## B3galt2 (Beta-1,3-galactosyltransferase 2) in Mus musculus

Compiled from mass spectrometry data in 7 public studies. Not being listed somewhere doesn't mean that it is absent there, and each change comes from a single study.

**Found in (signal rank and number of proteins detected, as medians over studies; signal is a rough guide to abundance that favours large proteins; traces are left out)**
  gonadal adipose tissue: no. 2400 of 6400 (1 study)
  subcutaneous white adipose tissue: no. 3500 of 7100 (2 studies, 2500 to 4500)
  subcutaneous adipose tissue: no. 4100 of 8700 (1 study)
  visceral adipose tissue: no. 4600 of 8700 (1 study)
  adipose tissue: no. 4100 of 6500 (1 study)
  MIN6 cells: no. 5800 of 8300 (1 study)

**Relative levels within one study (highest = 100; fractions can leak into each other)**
  gonadal adipose tissue 100, subcutaneous white adipose tissue 93, large intestine 48, brain 34

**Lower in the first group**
  obese vs lean mice, ultracentrifugation-isolated AdEVs [adipocyte-derived extracellular vesicles from epididymal white adipose tissue of male C57BL/6J mice, isolated by ultracentrifugation]: 5.1-fold (n=4)
  medium from Atg7 knockout adipocytes vs medium from wild type adipocytes, both on high-fat diet [medium conditioned for 24 h by gonadal white adipose tissue adipocytes from high-fat-diet-fed mice]: 2.2-fold (n=4)